== CYP71B2 (Cytochrome P450 71B2) in Arabidopsis thaliana ==

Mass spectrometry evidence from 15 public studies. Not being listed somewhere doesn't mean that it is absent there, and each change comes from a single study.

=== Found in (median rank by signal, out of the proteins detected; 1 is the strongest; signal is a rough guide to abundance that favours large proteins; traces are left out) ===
leaf epidermis (Arabidopsis thaliana with Fusarium graminearum)	no. 1700 of 3600 (1 study)
root	no. 2800 of 6600 (5 studies, 2400 to 3700)
shoot	no. 3100 of 6000 (3 studies, 3000 to 3900)
whole plant	no. 3500 of 5400 (2 studies, 3000 to 4100)

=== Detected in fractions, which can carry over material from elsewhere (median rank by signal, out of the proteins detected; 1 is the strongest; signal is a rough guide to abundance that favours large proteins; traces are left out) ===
root, plasma membrane	no. 1400 of 4800 (1 study)

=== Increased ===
10 mM KNO3 vs 1 mM KNO3, in Col-0 wild type [roots of 11-day-old Arabidopsis thaliana seedlings]: 2.2-fold (n=4)
10 mM KNO3 vs 1 mM KNO3, in nlp7 mutant [roots of 11-day-old Arabidopsis thaliana seedlings]: 2.8-fold (n=4)
imbibed (48 h) vs after-ripened seeds, monosomal fraction [seeds of Arabidopsis thaliana accession Col-0]: quantified only in Col IM mono (n=3)
heterozygous uS10c deletion vs wild type [3-day-old Arabidopsis thaliana seedlings]: 1.5-fold (n=3)
150 mM NaCl for 2 days vs untreated, in Col-0 [seedlings of Arabidopsis thaliana Col-0]: 3.9-fold (n=3)

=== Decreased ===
72 h white light vs 0 h (etiolated) [whole seedlings of Arabidopsis thaliana Col-0 grown 3 days in the dark]: 2.6-fold (n=3)
96 h white light vs 0 h (etiolated) [whole seedlings of Arabidopsis thaliana Col-0 grown 3 days in the dark]: 3.2-fold (n=3)
lincomycin vs untreated, in Col-0 [6-day-old Arabidopsis thaliana Col-0 seedlings]: 2.6-fold (n=3)
carbon starvation vs control with carbon [Arabidopsis thaliana Col-0 plants]: 1.6-fold (n=4)
nitrogen starvation vs control with nitrogen [Arabidopsis thaliana Col-0 plants]: 3.4-fold (n=4)
nitrogen starvation vs control with nitrogen, in atg5 knockout [Arabidopsis thaliana plants]: 2.4-fold (n=4)
nitrogen starvation vs control with nitrogen, in atg7 knockout [Arabidopsis thaliana plants]: 3.9-fold (n=4)
nitrogen starvation vs control with nitrogen, in atg8 nine-gene mutant [Arabidopsis thaliana plants]: 2.2-fold (n=4)

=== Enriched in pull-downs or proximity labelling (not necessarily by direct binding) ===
AHA-labelled click enrichment vs no-AHA control [click-enriched newly synthesized proteins from Arabidopsis thaliana seedlings]: 2.4-fold (n=4)